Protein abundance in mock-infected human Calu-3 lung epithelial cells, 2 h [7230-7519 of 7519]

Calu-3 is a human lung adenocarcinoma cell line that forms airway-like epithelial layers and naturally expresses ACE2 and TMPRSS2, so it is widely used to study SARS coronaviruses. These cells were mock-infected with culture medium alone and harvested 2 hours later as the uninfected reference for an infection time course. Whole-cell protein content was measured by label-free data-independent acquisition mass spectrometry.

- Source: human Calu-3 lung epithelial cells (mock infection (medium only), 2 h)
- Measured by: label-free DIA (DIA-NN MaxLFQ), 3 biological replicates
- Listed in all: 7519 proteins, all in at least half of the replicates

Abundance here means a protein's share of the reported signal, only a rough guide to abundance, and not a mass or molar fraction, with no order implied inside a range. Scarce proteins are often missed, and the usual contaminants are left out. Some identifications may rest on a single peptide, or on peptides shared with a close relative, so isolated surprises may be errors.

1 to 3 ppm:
Monoacylglycerol lipase ABHD6 (ABHD6); Tyrosine-protein kinase ABL1 (ABL1); Acyl-CoA-binding domain-containing protein 4 (ACBD4); A disintegrin and metalloproteinase with thrombospondin motifs 2 (ADAMTS2); Adhesion G protein-coupled receptor F5 (ADGRF5); Alpha-methylacyl-CoA racemase (AMACR); Serine/threonine-protein phosphatase 6 regulatory ankyrin repeat subunit B (ANKRD44); Ankyrin repeat domain-containing protein 49 (ANKRD49); AP-3 complex subunit beta-2 (AP3B2); AP-5 complex subunit beta-1 (AP5B1); Rho GTPase-activating protein 10 (ARHGAP10).
Rho GTPase-activating protein 39 (ARHGAP39); Rho GTPase-activating protein 44 (ARHGAP44); Rho GTPase-activating protein 45 (ARHGAP45); Rho guanine nucleotide exchange factor 37 (ARHGEF37); Rho guanine nucleotide exchange factor 40 (ARHGEF40); ADP-ribosylation factor-like protein 5A (ARL5A); Protein ARV1 (ARV1); Axin-1 (AXIN1); Bcl-2-like protein 2 (BCL2L2); BCL2/adenovirus E1B 19 kDa protein-interacting protein 3 (BNIP3); BTB/POZ domain-containing protein 1 (BTBD1).
BTB/POZ domain-containing protein 10 (BTBD10); Biotinidase (BTD); Mitotic checkpoint serine/threonine-protein kinase BUB1 beta (BUB1B); Uncharacterized protein C6orf136 (C6orf136); Guanine nucleotide exchange factor C9orf72 (C9orf72); CDK5 and ABL1 enzyme substrate 1 (CABLES1); Calpain-7 (CAPN7); Zinc finger protein castor homolog 1 (CASZ1); Coiled-coil domain-containing protein 71 (CCDC71); Cyclin-D1-binding protein 1 (CCNDBP1); Centriolar coiled-coil protein of 110 kDa (CCP110).
Cyclin-dependent kinase 14 (CDK14); Cyclin-dependent kinase 18 (CDK18); CDK5 regulatory subunit-associated protein 2 (CDK5RAP2); Centrosomal AT-AC splicing factor (CENATAC); Centromere protein L (CENPL); Centrosomal protein of 83 kDa (CEP83); Liver carboxylesterase 1 (CES1); Chromodomain-helicase-DNA-binding protein 9 (CHD9); E3 ubiquitin-protein ligase CHFR (CHFR); Carbohydrate sulfotransferase 10 (CHST10); Collagen alpha-2(I) chain (COL1A2).
Collagen alpha-1(VII) chain (COL7A1); Procollagen galactosyltransferase 2 (COLGALT2); EF-hand calcium-binding domain-containing protein 4A (CRACR2B); DNA-directed RNA polymerase III subunit RPC9 (CRCP); Chondroitin sulfate N-acetylgalactosaminyltransferase 2 (CSGALNACT2); Catenin delta-2 (CTNND2); Cathepsin L2 (CTSV); CWF19-like protein 2 (CWF19L2); DDB1- and CUL4-associated factor 16 (DCAF16); DENN domain-containing protein 10 (DENND10); Integral membrane protein DGCR2/IDD (DGCR2).
Protein diaphanous homolog 3 (DIAPH3); Disco-interacting protein 2 homolog A (DIP2A); Protein kintoun (DNAAF2); DnaJ homolog subfamily C member 25 (DNAJC25); Zinc finger protein DPF3 (DPF3); Diphthine--ammonia ligase (DPH6); tRNA-dihydrouridine(20a/20b) synthase [NAD(P)+]-like (DUS4L); Receptor-binding cancer antigen expressed on SiSo cells (EBAG9); Extracellular matrix protein 1 (ECM1); EH domain-containing protein 3 (EHD3); Eukaryotic translation initiation factor 4E type 3 (EIF4E3).
Echinoderm microtubule-associated protein-like 1 (EML1); Band 4.1-like protein 4A (EPB41L4A); Ephrin type-B receptor 4 (EPHB4); Epoxide hydrolase 4 (EPHX4); Serine/threonine-protein kinase/endoribonuclease IRE1 (ERN1); Exophilin-5 (EXPH5); Protein FAM135B (FAM135B); Membrane protein FAM174A (FAM174A); Protein FAM210B, mitochondrial (FAM210B); Protein FAM219B (FAM219B); Protein FAM234B (FAM234B).
F-box only protein 17 (FBXO17); F-box only protein 42 (FBXO42); Filamin A-interacting protein 1-like (FILIP1L); Flt3-interacting zinc finger protein 1 (FIZ1); Forkhead box protein C1 (FOXC1); Forkhead box protein E1 (FOXE1); Forkhead box protein O1 (FOXO1); Follistatin-related protein 1 (FSTL1); GDP-fucose protein O-fucosyltransferase 4 (FUT11); Gamma-aminobutyric acid type B receptor subunit 2 (GABBR2); Guanylate-binding protein 4 (GBP4).
Gem-associated protein 7 (GEMIN7); Glutathione hydrolase 7 (GGT7); PDZ domain-containing protein GIPC2 (GIPC2); Gap junction beta-3 protein (GJB3); Glycerol-3-phosphate acyltransferase 1, mitochondrial (GPAM); G patch domain and ankyrin repeat-containing protein 1 (GPANK1); Glycerol-3-phosphate acyltransferase 3 (GPAT3); G protein-regulated inducer of neurite outgrowth 1 (GPRIN1); G protein-regulated inducer of neurite outgrowth 2 (GPRIN2); Glutamate receptor-interacting protein 1 (GRIP1); Glutathione S-transferase Mu 4 (GSTM4).
tRNA-queuosine alpha-mannosyltransferase (GTDC1); HAUS augmin-like complex subunit 8 (HAUS8); Homocysteine-responsive endoplasmic reticulum-resident ubiquitin-like domain member 1 protein (HERPUD1); Holliday junction recognition protein (HJURP); HMG domain-containing protein 4 (HMGXB4); Intraflagellar transport protein 122 homolog (IFT122); Intraflagellar transport protein 43 homolog (IFT43); Mitochondrial inner membrane protease subunit 2 (IMMP2L); Phosphatidylinositide phosphatase SAC2 (INPP5F); Inositol hexakisphosphate kinase 1 (IP6K1); Integrin beta-1-binding protein 1 (ITGB1BP1).
Integral membrane protein 2A (ITM2A); Bifunctional peptidase and (3S)-lysyl hydroxylase JMJD7 (JMJD7); Junctophilin-1 (JPH1); Jerky protein homolog (JRK); Lysine-specific demethylase 4B (KDM4B); Kinesin-like protein KIF7 (KIF7); Kinesin-like protein KIFC3 (KIFC3); LETM1 domain-containing protein LETM2, mitochondrial (LETM2); Protein lin-54 homolog (LIN54); Limb region 1 protein homolog (LMBR1); Prolow-density lipoprotein receptor-related protein 1 (LRP1).
Volume-regulated anion channel subunit LRRC8D (LRRC8D); Protein LTO1 homolog (LTO1); Melanoma-associated antigen D4 (MAGED4); Mastermind-like protein 2 (MAML2); Dual specificity mitogen-activated protein kinase kinase 5 (MAP2K5); Mitogen-activated protein kinase kinase kinase 21 (MAP3K21); Mitogen-activated protein kinase kinase kinase 5 (MAP3K5); Mitogen-activated protein kinase kinase kinase kinase 2 (MAP4K2); Mitogen-activated protein kinase 12 (MAPK12); Mitogen-activated protein kinase 7 (MAPK7); E3 ubiquitin-protein ligase MARCHF7 (MARCHF7).
MyoD family inhibitor domain-containing protein (MDFIC); Mediator of RNA polymerase II transcription subunit 13-like (MED13L); Mediator of RNA polymerase II transcription subunit 28 (MED28); Mediator of RNA polymerase II transcription subunit 6 (MED6); Major facilitator superfamily domain-containing protein 9 (MFSD9); Probable ubiquitin carboxyl-terminal hydrolase MINDY-4 (MINDY4); Max-like protein X (MLX); Cyanocobalamin reductase / alkylcobalamin dealkylase (MMACHC); Neprilysin (MME); Meiotic nuclear division protein 1 homolog (MND1); Max-binding protein MNT (MNT).
MSL complex subunit 3B (MSL3B); Microtubule cross-linking factor 2 (MTCL2); Metal-response element-binding transcription factor 2 (MTF2); Translation initiation factor IF-3, mitochondrial (MTIF3); Structure-specific endonuclease subunit MUS81 (MUS81); N-acetylglucosamine-1-phosphodiester alpha-N-acetylglucosaminidase (NAGPA); NADH dehydrogenase (ubiquinone) complex I, assembly factor 6 (NDUFAF6); Nucleolus and neural progenitor protein (NEPRO); Neuropilin and tolloid-like protein 2 (NETO2); NLR family member X1 (NLRX1); Nostrin (NOSTRIN).
Neurogenic locus notch homolog protein 3 (NOTCH3); Origin recognition complex subunit 6 (ORC6); ORM1-like protein 1 (ORMDL1); PAN2-PAN3 deadenylation complex catalytic subunit PAN2 (PAN2); PAS domain-containing serine/threonine-protein kinase (PASK); Protocadherin gamma-A9 (PCDHGA9); Protein PET100 homolog, mitochondrial (PET100); Peroxisome assembly protein 12 (PEX12); Progesterone-induced-blocking factor 1 (PIBF1); Phosphatidylinositol 4-phosphate 5-kinase type-1 alpha (PIP5K1A); Plakophilin-1 (PKP1).
1-phosphatidylinositol 4,5-bisphosphate phosphodiesterase delta-3 (PLCD3); Phospholipid scramblase 4 (PLSCR4); DNA polymerase epsilon subunit 4 (POLE4); DNA-directed RNA polymerase III subunit RPC8 (POLR3H); Ribonuclease P/MRP protein subunit POP5 (POP5); Protease-associated domain-containing protein 1 (PRADC1); Proteoglycan 4 (PRG4); 5'-AMP-activated protein kinase subunit beta-2 (PRKAB2); 5'-AMP-activated protein kinase subunit gamma-2 (PRKAG2); Proline-rich protein 11 (PRR11); RB1-inducible coiled-coil protein 1 (RB1CC1).
Required for excision 1-B domain-containing protein (REX1BD); Receptor-interacting serine/threonine-protein kinase 4 (RIPK4); GTP-binding protein Rit1 (RIT1); RecQ-mediated genome instability protein 1 (RMI1); E3 ubiquitin-protein ligase RNF139 (RNF139); E3 ubiquitin-protein ligase RNF146 (RNF146); Roundabout homolog 1 (ROBO1); Proto-oncogene tyrosine-protein kinase ROS (ROS1); Ribosomal protein S6 kinase delta-1 (RPS6KC1); Protein S100-A4 (S100A4); Sphingosine 1-phosphate receptor 2 (S1PR2).
S phase cyclin A-associated protein in the endoplasmic reticulum (SCAPER); Selenoprotein W (SELENOW); Semaphorin-6A (SEMA6A); Sentrin-specific protease 8 (SENP8); Protein Z-dependent protease inhibitor (SERPINA10); Serine/threonine-protein kinase Sgk2 (SGK2); Serine/threonine-protein kinase Sgk3 (SGK3); Shiftless antiviral inhibitor of ribosomal frameshifting protein (SHFL); NAD-dependent protein deacetylase sirtuin-7 (SIRT7); SKA complex subunit 1 (SKA1); Src kinase-associated phosphoprotein 2 (SKAP2).
Reduced folate transporter (SLC19A1); Organic cation/carnitine transporter 2 (SLC22A5); Solute carrier family 25 member 44 (SLC25A44); Proton myo-inositol cotransporter (SLC2A13); Proton-coupled folate transporter (SLC46A1); Cationic amino acid transporter 2 (SLC7A2); Mothers against decapentaplegic homolog 1 (SMAD1); U11/U12 small nuclear ribonucleoprotein 35 kDa protein (SNRNP35); Small nuclear ribonucleoprotein-associated proteins B and B' (SNRPB); Sorting nexin-19 (SNX19); Sperm-associated antigen 17 (SPAG17).
Sperm-associated antigen 5 (SPAG5); Sphingosine kinase 2 (SPHK2); Single-stranded DNA-binding protein 3 (SSBP3); Serine/threonine-protein kinase STK11 (STK11); Syntaxin-2 (STX2); Tafazzin (TAFAZZIN); TBC1 domain family member 25 (TBC1D25); TBC1 domain family member 30 (TBC1D30); Tyrosine-protein kinase Tec (TEC); Transmembrane and coiled-coil domain protein 3 (TMCC3); Transmembrane and coiled-coil domain-containing protein 3 (TMCO3).
E3 ubiquitin-protein ligase TM129 (TMEM129); Insulin-like growth factor-binding protein 3 receptor (TMEM219); Transmembrane protein 53 (TMEM53); Tumor necrosis factor receptor superfamily member 10D (TNFRSF10D); Tumor necrosis factor receptor superfamily member 11B (TNFRSF11B); TOX high mobility group box family member 3 (TOX3); Tripartite motif-containing protein 14 (TRIM14); Tetraspanin-31 (TSPAN31); Tetratricopeptide repeat protein 22 (TTC22); Tetratricopeptide repeat protein 28 (TTC28); Tubulin--tyrosine ligase (TTL).
Gamma-tubulin complex component 5 (TUBGCP5); Thioredoxin domain-containing protein 16 (TXNDC16); Ubiquitin-conjugating enzyme E2 Q2 (UBE2Q2); Serine/threonine-protein kinase ULK1 (ULK1); Vesicle-associated membrane protein 4 (VAMP4); von Hippel-Lindau disease tumor suppressor (VHL); Very low-density lipoprotein receptor (VLDLR); Intermembrane lipid transfer protein VPS13B (VPS13B); WD repeat-containing protein 47 (WDR47); WD repeat-containing protein 62 (WDR62); WAP four-disulfide core domain protein 2 (WFDC2).
DNA repair protein XRCC3 (XRCC3); YY1-associated factor 2 (YAF2); Splicing factor YJU2 (YJU2); E3 SUMO-protein ligase ZBED1 (ZBED1); Zinc finger and BTB domain-containing protein 20 (ZBTB20); Zinc finger and BTB domain-containing protein 38 (ZBTB38); Zinc finger and BTB domain-containing protein 43 (ZBTB43); Zinc finger and BTB domain-containing protein 7A (ZBTB7A); Zinc finger CCCH domain-containing protein 8 (ZC3H8); AN1-type zinc finger protein 3 (ZFAND3); Zinc finger protein 131 (ZNF131).
Zinc finger protein 292 (ZNF292); Zinc finger protein 444 (ZNF444); Zinc finger protein 639 (ZNF639); Uncharacterized protein ZSWIM9 (ZSWIM9).

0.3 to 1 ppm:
ADP-ribosylhydrolase ARH1 (ADPRH); Ankyrin repeat and SOCS box protein 7 (ASB7); Bridge-like lipid transfer protein family member 1 (BLTP1); Phospholipid transfer protein C2CD2L (C2CD2L); Claudin-2 (CLDN2); Transmembrane ascorbate-dependent reductase CYB561 (CYB561); DNA (cytosine-5)-methyltransferase 3A (DNMT3A); Dual specificity protein phosphatase 22 (DUSP22); Nucleoside diphosphate phosphatase ENTPD5 (ENTPD5); Exonuclease 1 (EXO1); Protein FAM200C (FAM200C); Fanconi anemia group A protein (FANCA); FYN-binding protein 1 (FYB1); Host cell factor 2 (HCFC2); Inhibitor of growth protein 1 (ING1); Interleukin-1 receptor-associated kinase 3 (IRAK3); Protein Jade-1 (JADE1); Neuropilin-2 (NRP2); Poly [ADP-ribose] polymerase 2 (PARP2); Phosphatidylethanolamine N-methyltransferase (PEMT); Cytoplasmic phosphatidylinositol transfer protein 1 (PITPNC1); Pleckstrin homology domain-containing family H member 2 (PLEKHH2); Protein PMS2CL (PMS2CL); Apoptosis-stimulating of p53 protein 1 (PPP1R13B); RNA exonuclease 1 homolog (REXO1); Ribonuclease P protein subunit p14 (RPP14); Homeobox protein SIX5 (SIX5); TATA box-binding protein-associated factor RNA polymerase I subunit B (TAF1B).
Tigger transposable element-derived protein 2 (TIGD2); Tumor suppressor candidate gene 1 protein (TUSC1); Zinc finger protein OZF (ZNF146); Zinc finger protein 525 (ZNF525); Zinc finger protein 654 (ZNF654).